**Tim44-like domain-containing protein (PA5528) in Pseudomonas aeruginosa [Q9HT45]**

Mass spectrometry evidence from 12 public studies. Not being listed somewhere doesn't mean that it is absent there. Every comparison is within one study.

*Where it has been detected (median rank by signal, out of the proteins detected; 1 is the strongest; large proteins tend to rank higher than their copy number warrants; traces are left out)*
  cultured cells (Pseudomonas aeruginosa with Pseudomonas phage WCHPA-P1) [#380 of 3400 (1 study)]
  cultured cells [#480 of 2800 (9 studies, middle half 390 to 860)]
  cultured cells (Pseudomonas aeruginosa with Pseudomonas phage phiKZ) [#1700 of 3000 (2 studies, 1600 to 1800)]

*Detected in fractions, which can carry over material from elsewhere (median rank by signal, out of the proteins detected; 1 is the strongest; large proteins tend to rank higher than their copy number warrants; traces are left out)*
  cultured cells, extracellular vesicles [#550 of 1800 (1 study)]

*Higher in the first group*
  carbenicillin (4 h) vs untreated 4 h control [Pseudomonas aeruginosa clinical isolate LESB58 grown in cation-adjusted Mueller-Hinton broth]: 1.5-fold (n=4)